VPS9 domain-containing protein 1 (Vps9d1) in Mus musculus

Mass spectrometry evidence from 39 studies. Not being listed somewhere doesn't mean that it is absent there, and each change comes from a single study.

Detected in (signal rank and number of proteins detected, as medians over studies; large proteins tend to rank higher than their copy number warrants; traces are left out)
• femur: no. 330 of 6200 (1 study)
• pelvis: no. 440 of 6100 (1 study)
• forearm bone: no. 540 of 6400 (1 study)
• calvaria: no. 900 of 4600 (1 study)
• mini-oocytes: no. 2600 of 6000 (1 study)
• frontal cortex: no. 2800 of 5400 (2 studies, 1900 to 3700)
• cortex: no. 3300 of 6700 (1 study)
• full-grown oocytes: no. 2600 of 4200 (1 study)
• cortical neurons: no. 3400 of 6900 (3 studies, 1800 to 4700)
• cerebral cortex: no. 3400 of 6600 (5 studies, 1100 to 4500)
• hippocampus: no. 3500 of 6600 (9 studies, middle half 3100 to 3900)
• brain: no. 3700 of 7400 (11 studies, middle half 3300 to 4600)
• kidney glomerulus: no. 4100 of 8800 (1 study)
• striatum: no. 3900 of 7800 (3 studies, 3600 to 4300)
• liver: no. 4100 of 7800 (3 studies, 2000 to 6800)
• primary neurons: no. 4500 of 9200 (1 study)
• prefrontal cortex: no. 3900 of 6300 (2 studies, 3800 to 4100)
• hippocampal neurons: no. 5200 of 8000 (1 study)
• thalamus: no. 5900 of 8800 (1 study)
• kidney: no. 6500 of 11000 (1 study)

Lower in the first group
• Tmed6 knockdown vs control — mouse MIN6 pancreatic beta-cells — 1.7x (n=4)

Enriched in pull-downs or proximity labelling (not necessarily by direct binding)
• Homer1 intrabody-TurboID vs control TurboID — biotinylated proteins captured from hippocampal CA1 pyramidal neurons of mice — 4.5x (n=4)

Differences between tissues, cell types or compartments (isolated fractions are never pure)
• cerebellum vs frontal cortex — Mus musculus — 2.1x lower (n=8)
• dorsal spinal cord vs dorsal root ganglia — Mus musculus — 3.6x higher (n=6)